## Spint2 – Kunitz-type protease inhibitor 2 in Rattus norvegicus

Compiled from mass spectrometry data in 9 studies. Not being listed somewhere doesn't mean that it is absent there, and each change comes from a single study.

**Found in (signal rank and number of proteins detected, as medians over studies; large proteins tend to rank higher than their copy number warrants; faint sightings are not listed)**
cultured neuronal cells — #2000 of 6300 (1 study)
INS-1E cells — #2800 of 10000 (1 study)
INS-1 cells — #2000 of 5000 (1 study)
colon — #1300 of 1800 (1 study)
submandibular gland — #2800 of 4700 (1 study)
kidney — #4000 of 7600 (2 studies, 3400 to 4700)

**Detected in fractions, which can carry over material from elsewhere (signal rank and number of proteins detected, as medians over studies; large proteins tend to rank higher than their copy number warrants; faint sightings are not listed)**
INS-1E cells, membranes — #1500 of 9300 (1 study)

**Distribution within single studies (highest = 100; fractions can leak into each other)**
fractions of INS-1E cells: membranes 100, whole 49, nucleus 17, cytoplasm 5

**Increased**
hippocampus of 8.5-month-old male rats; NHE6 knockout vs wild type: 1.4-fold (n=7)

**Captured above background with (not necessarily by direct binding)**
streptavidin pull-downs of pacSph-labelled sphingolipid-protein complexes from Sgpl1-knockout rat Ins1E cells; UV crosslinking vs no UV, after pacSph labelling: 3-fold (n=4, technical repeats)

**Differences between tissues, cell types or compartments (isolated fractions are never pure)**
Rattus norvegicus INS-1E cells; cytoplasm vs total lysate: 13-fold lower (n=3)
Rattus norvegicus INS-1E cells; membrane fraction vs total lysate: 1.7-fold higher (n=3)
Rattus norvegicus INS-1E cells; nucleus vs total lysate: 2.9-fold lower (n=3)